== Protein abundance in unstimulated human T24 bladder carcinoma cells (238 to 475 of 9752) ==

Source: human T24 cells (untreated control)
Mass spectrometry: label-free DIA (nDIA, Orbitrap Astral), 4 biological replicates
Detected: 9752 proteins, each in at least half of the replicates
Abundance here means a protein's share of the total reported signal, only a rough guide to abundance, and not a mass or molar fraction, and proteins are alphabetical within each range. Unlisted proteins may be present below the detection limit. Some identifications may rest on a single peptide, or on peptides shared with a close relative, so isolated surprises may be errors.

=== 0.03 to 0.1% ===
ACLY, ATP-citrate synthase [P53396]
ACOT7, Cytosolic acyl coenzyme A thioester hydrolase [O00154]
ACTN4, Alpha-actinin-4 [O43707]
ACTR2, Actin-related protein 2 [P61160]
ACTR3B, Actin-related protein 3B [Q9P1U1]
AK2, Adenylate kinase 2, mitochondrial [P54819]
AKR1B1, Aldo-keto reductase family 1 member B1 [P15121]
ALDOC, Fructose-bisphosphate aldolase C [P09972]
ANP32B, Acidic leucine-rich nuclear phosphoprotein 32 family member B [Q92688]
ANXA3, Annexin A3 [P12429]
APEX1, DNA repair nuclease/redox regulator APEX1 [P27695]
APMAP, Adipocyte plasma membrane-associated protein [Q9HDC9]
ARF4, ADP-ribosylation factor 4 [P18085]
ARPC1B, Actin-related protein 2/3 complex subunit 1B [O15143]
ATIC, Bifunctional purine biosynthesis protein ATIC [P31939]
ATP1A1, Sodium/potassium-transporting ATPase subunit alpha-1 [P05023]
ATP5F1C, ATP synthase F(1) complex subunit gamma, mitochondrial [P36542]
ATP5MF, ATP synthase F(0) complex subunit f, mitochondrial [P56134]
ATP5PB, ATP synthase peripheral stalk subunit b, mitochondrial [P24539]
ATP5PD, ATP synthase peripheral stalk subunit d, mitochondrial [O75947]
ATP5PO, ATP synthase peripheral stalk subunit OSCP, mitochondrial [P48047]
BANF1, Barrier-to-autointegration factor [O75531]
BASP1, Brain acid soluble protein 1 [P80723]
CACYBP, Calcyclin-binding protein [Q9HB71]
CALD1, Caldesmon [Q05682]
CALM1/CALM2/CALM3, Calmodulin-1 [P0DP23]
CALR, Calreticulin [P27797]
CALU, Calumenin [O43852]
CAND1, Cullin-associated NEDD8-dissociated protein 1 [Q86VP6]
CANX, Calnexin [P27824]
CAPN1, Calpain-1 catalytic subunit [P07384]
CAPNS2, Calpain small subunit 2 [Q96L46]
CAPZB, F-actin-capping protein subunit beta [P47756]
CAVIN1, Caveolae-associated protein 1 [Q6NZI2]
CBR3, Carbonyl reductase [NADPH] 3 [O75828]
CCT3, T-complex protein 1 subunit gamma [P49368]
CCT7, T-complex protein 1 subunit eta [Q99832]
CCT8, T-complex protein 1 subunit theta [P50990]
CKAP4, Cytoskeleton-associated protein 4 [Q07065]
CLIC4, Chloride intracellular channel protein 4 [Q9Y696]
CNDP2, Cytosolic non-specific dipeptidase [Q96KP4]
CNPY2, Protein canopy homolog 2 [Q9Y2B0]
COPA, Coatomer subunit alpha [P53621]
CORO1B, Coronin-1B [Q9BR76]
CORO1C, Coronin-1C [Q9ULV4]
COX4I1, Cytochrome c oxidase subunit 4 isoform 1, mitochondrial [P13073]
COX5B, Cytochrome c oxidase subunit 5B, mitochondrial [P10606]
COX7C, Cytochrome c oxidase subunit 7C, mitochondrial [P15954]
CPNE1, Copine-1 [Q99829]
CSRP1, Cysteine and glycine-rich protein 1 [P21291]
CTSD, Cathepsin D [P07339]
CYB5R3, NADH-cytochrome b5 reductase 3 [P00387]
CYCS, Cytochrome c [P99999]
DDX3Y, ATP-dependent RNA helicase DDX3Y [O15523]
DPYSL2, Dihydropyrimidinase-related protein 2 [Q16555]
DPYSL5, Dihydropyrimidinase-related protein 5 [Q9BPU6]
DSTN, Destrin [P60981]
DYNC1H1, Cytoplasmic dynein 1 heavy chain 1 [Q14204]
EDF1, Endothelial differentiation-related factor 1 [O60869]
EEF1B2, Elongation factor 1-beta [P24534]
EFHD2, EF-hand domain-containing protein D2 [Q96C19]
EFTUD2, 116 kDa U5 small nuclear ribonucleoprotein component [Q15029]
ELAVL1, ELAV-like protein 1 [Q15717]
ELAVL4, ELAV-like protein 4 [P26378]
ERH, Enhancer of rudimentary homolog [P84090]
ERP29, Endoplasmic reticulum resident protein 29 [P30040]
ESYT1, Extended synaptotagmin-1 [Q9BSJ8]
EWSR1, RNA-binding protein EWS [Q01844]
EZR, Ezrin [P15311]
FABP5, Fatty acid-binding protein 5 [Q01469]
FASN, Fatty acid synthase [P49327]
FAU, Ubiquitin-like FUBI-ribosomal protein eS30 fusion protein [P62861]
FBLL1, RNA 2'-O-methyltransferase FBLL1 [A6NHQ2]
FEN1, Flap endonuclease 1 [P39748]
FH, Fumarate hydratase, mitochondrial [P07954]
FKBP3, Peptidyl-prolyl cis-trans isomerase FKBP3 [Q00688]
FUBP1, Far upstream element-binding protein 1 [Q96AE4]
G3BP1, Ras GTPase-activating protein-binding protein 1 [Q13283]
GET3, ATPase GET3 [O43681]
GLO1, Lactoylglutathione lyase [Q04760]
GLRX3, Glutaredoxin-3 [O76003]
GMPS, GMP synthase [glutamine-hydrolyzing] [P49915]
GNB2, Guanine nucleotide-binding protein G(I)/G(S)/G(T) subunit beta-2 [P62879]
GNG12, Guanine nucleotide-binding protein G(I)/G(S)/G(O) subunit gamma-12 [Q9UBI6]
GOT2, Aspartate aminotransferase, mitochondrial [P00505]
GPI, Glucose-6-phosphate isomerase [P06744]
HADHB, Trifunctional enzyme subunit beta, mitochondrial [P55084]
HDAC1, Histone deacetylase 1 [Q13547]
HNRNPAB, Heterogeneous nuclear ribonucleoprotein A/B [Q99729]
HNRNPDL, Heterogeneous nuclear ribonucleoprotein D-like [O14979]
HNRNPH1, Heterogeneous nuclear ribonucleoprotein H [P31943]
HNRNPL, Heterogeneous nuclear ribonucleoprotein L [P14866]
HP1BP3, Heterochromatin protein 1-binding protein 3 [Q5SSJ5]
HPRT1, Hypoxanthine-guanine phosphoribosyltransferase [P00492]
HSD17B10, 3-hydroxyacyl-CoA dehydrogenase type-2 [Q99714]
HSPA4, Heat shock 70 kDa protein 4 [P34932]
HSPH1, Heat shock protein 105 kDa [Q92598]
ILF3, Interleukin enhancer-binding factor 3 [Q12906]
IMPDH2, Inosine-5'-monophosphate dehydrogenase 2 [P12268]
IPO7, Importin-7 [O95373]
ITGB1, Integrin beta-1 [P05556]
JPT1, Jupiter microtubule associated homolog 1 [Q9UK76]
JPT2, Jupiter microtubule associated homolog 2 [Q9H910]
KHSRP, Far upstream element-binding protein 2 [Q92945]
KNDC1, Kinase non-catalytic C-lobe domain-containing protein 1 [Q76NI1]
KPNB1, Importin subunit beta-1 [Q14974]
KRT14, Keratin, type I cytoskeletal 14 [P02533]
LASP1, LIM and SH3 domain protein 1 [Q14847]
LCP1, Plastin-2 [P13796]
LMNB1, Lamin-B1 [P20700]
LMNB2, Lamin-B2 [Q03252]
LRRC59, Leucine-rich repeat-containing protein 59 [Q96AG4]
MAP4, Microtubule-associated protein 4 [P27816]
MARCKS, Myristoylated alanine-rich C-kinase substrate [P29966]
MAT2B, Methionine adenosyltransferase 2 subunit beta [Q9NZL9]
MATR3, Matrin-3 [P43243]
MRPL12, Large ribosomal subunit protein bL12m [P52815]
MSN, Moesin [P26038]
MT-CO2, Cytochrome c oxidase subunit 2 [P00403]
MYL12B/MYL12A, Myosin regulatory light chain 12B [O14950]
MYL6, Myosin light polypeptide 6 [P60660]
MYL9, Myosin regulatory light polypeptide 9 [P24844]
MYOF, Myoferlin [Q9NZM1]
NASP, Nuclear autoantigenic sperm protein [P49321]
NEDD8, Ubiquitin-like protein NEDD8 [Q15843]
NME1, Nucleoside diphosphate kinase A [P15531]
NONO, Non-POU domain-containing octamer-binding protein [Q15233]
NPEPPS, Puromycin-sensitive aminopeptidase [P55786]
NQO1, NAD(P)H dehydrogenase [quinone] 1 [P15559]
OLA1, Obg-like ATPase 1 [Q9NTK5]
PARD6G, Partitioning defective 6 homolog gamma [Q9BYG4]
PARK7, Parkinson disease protein 7 [Q99497]
PDIA4, Protein disulfide-isomerase A4 [P13667]
PDLIM1, PDZ and LIM domain protein 1 [O00151]
PFDN2, Prefoldin subunit 2 [Q9UHV9]
PFKP, ATP-dependent 6-phosphofructokinase, platelet type [Q01813]
PGD, 6-phosphogluconate dehydrogenase, decarboxylating [P52209]
PLEC, Plectin [Q15149]
PLS3, Plastin-3 [P13797]
PPA1, Inorganic pyrophosphatase [Q15181]
PPP1CA, Serine/threonine-protein phosphatase PP1-alpha catalytic subunit [P62136]
PPP2R1A, Serine/threonine-protein phosphatase 2A 65 kDa regulatory subunit A alpha isoform [P30153]
PRDX3, Thioredoxin-dependent peroxide reductase, mitochondrial [P30048]
PRDX4, Peroxiredoxin-4 [Q13162]
PRKCSH, Glucosidase 2 subunit beta [P14314]
PRKDC, DNA-dependent protein kinase catalytic subunit [P78527]
PRMT1, Protein arginine N-methyltransferase 1 [Q99873]
PSMA1, Proteasome subunit alpha type-1 [P25786]
PSMA3, Proteasome subunit alpha type-3 [P25788]
PSMA4, Proteasome subunit alpha type-4 [P25789]
PSMA6, Proteasome subunit alpha type-6 [P60900]
PSMA7, Proteasome subunit alpha type-7 [O14818]
PSMB2, Proteasome subunit beta type-2 [P49721]
PSMC1, 26S proteasome regulatory subunit 4 [P62191]
PSME1, Proteasome activator complex subunit 1 [Q06323]
PTBP1, Polypyrimidine tract-binding protein 1 [P26599]
PTGES3, Prostaglandin E synthase 3 [Q15185]
PTMA, Prothymosin alpha [P06454]
PYGB, Glycogen phosphorylase, brain form [P11216]
RAB5A, Ras-related protein Rab-5A [P20339]
RAB6B, Ras-related protein Rab-6B [Q9NRW1]
RAD23B, UV excision repair protein RAD23 homolog B [P54727]
RALY, RNA-binding protein Raly [Q9UKM9]
RAP1B, Ras-related protein Rap-1b [P61224]
RARS1, Arginine--tRNA ligase, cytoplasmic [P54136]
RBMX, RNA-binding motif protein, X chromosome [P38159]
RHOA, Transforming protein RhoA [P61586]
RNH1, Ribonuclease inhibitor [P13489]
RPL11, Large ribosomal subunit protein uL5 [P62913]
RPL23, Large ribosomal subunit protein uL14 [P62829]
RPL24, Large ribosomal subunit protein eL24 [P83731]
RPL28, Large ribosomal subunit protein eL28 [P46779]
RPL29, Large ribosomal subunit protein eL29 [P47914]
RPL3, Large ribosomal subunit protein uL3 [P39023]
RPL35A, Large ribosomal subunit protein eL33 [P18077]
RPL36, Large ribosomal subunit protein eL36 [Q9Y3U8]
RPL38, Large ribosomal subunit protein eL38 [P63173]
RPL5, Large ribosomal subunit protein uL18 [P46777]
RPL9, Large ribosomal subunit protein uL6 [P32969]
RPN1, Dolichyl-diphosphooligosaccharide--protein glycosyltransferase subunit 1 [P04843]
RPN2, Dolichyl-diphosphooligosaccharide--protein glycosyltransferase subunit 2 [P04844]
RPS10, Small ribosomal subunit protein eS10 [P46783]
RPS12, Small ribosomal subunit protein eS12 [P25398]
RPS21, Small ribosomal subunit protein eS21 [P63220]
RPS23, Small ribosomal subunit protein uS12 [P62266]
RPS24, Small ribosomal subunit protein eS24 [P62847]
RPS5, Small ribosomal subunit protein uS7 [P46782]
RPS6, Small ribosomal subunit protein eS6 [P62753]
RTN4, Reticulon-4 [Q9NQC3]
RUVBL1, RuvB-like 1 [Q9Y265]
RUVBL2, RuvB-like 2 [Q9Y230]
S100A10, Protein S100-A10 [P60903]
S100A11, Protein S100-A11 [P31949]
SAR1B, Small COPII coat GTPase SAR1B [Q9Y6B6]
SARS1, Serine--tRNA ligase, cytoplasmic [P49591]
SDHB, Succinate dehydrogenase [ubiquinone] iron-sulfur subunit, mitochondrial [P21912]
SEPTIN11, Septin-11 [Q9NVA2]
SEPTIN9, Septin-9 [Q9UHD8]
SERBP1, SERPINE1 mRNA-binding protein 1 [Q8NC51]
SERPINH1, Serpin H1 [P50454]
SETSIP, Protein SETSIP [P0DME0]
SH3BGRL3, SH3 domain-binding glutamic acid-rich-like protein 3 [Q9H299]
SHMT2, Serine hydroxymethyltransferase, mitochondrial [P34897]
SLC25A3, Solute carrier family 25 member 3 [Q00325]
SND1, Staphylococcal nuclease domain-containing protein 1 [Q7KZF4]
SNRPA, U1 small nuclear ribonucleoprotein A [P09012]
SNRPD1, Small nuclear ribonucleoprotein Sm D1 [P62314]
SNRPD2, Small nuclear ribonucleoprotein Sm D2 [P62316]
SNRPD3, Small nuclear ribonucleoprotein Sm D3 [P62318]
SRI, Sorcin [P30626]
SRM, Spermidine synthase [P19623]
SRSF1, Serine/arginine-rich splicing factor 1 [Q07955]
SRSF2, Serine/arginine-rich splicing factor 2 [Q01130]
SRSF7, Serine/arginine-rich splicing factor 7 [Q16629]
SSB, Lupus La protein [P05455]
SSRP1, FACT complex subunit SSRP1 [Q08945]
ST13, Hsc70-interacting protein [P50502]
SUB1, Activated RNA polymerase II transcriptional coactivator p15 [P53999]
SYNCRIP, Heterogeneous nuclear ribonucleoprotein Q [O60506]
TARS3, Threonine--tRNA ligase 2, cytoplasmic [A2RTX5]
TLN1, Talin-1 [Q9Y490]
TMCO1, Calcium load-activated calcium channel [Q9UM00]
TMSB10, Thymosin beta-10 [P63313]
TMSB4X, Thymosin beta-4 [P62328]
TOP1MT, DNA topoisomerase I, mitochondrial [Q969P6]
TPM1, Tropomyosin alpha-1 chain [P09493]
TUFM, Elongation factor Tu, mitochondrial [P49411]
TXNRD1, Thioredoxin reductase 1, cytoplasmic [Q16881]
U2AF2, Splicing factor U2AF 65 kDa subunit [P26368]
UBA1, Ubiquitin-like modifier-activating enzyme 1 [P22314]
UBE2I, SUMO-conjugating enzyme UBC9 [P63279]
UBE2V1, Ubiquitin-conjugating enzyme E2 variant 1 [Q13404]
UGDH, UDP-glucose 6-dehydrogenase [O60701]
VAT1, Synaptic vesicle membrane protein VAT-1 homolog [Q99536]
VDAC3, Non-selective voltage-gated ion channel VDAC3 [Q9Y277]
XRCC6, X-ray repair cross-complementing protein 6 [P12956]
YWHAQ, 14-3-3 protein theta [P27348]
ZYX, Zyxin [Q15942]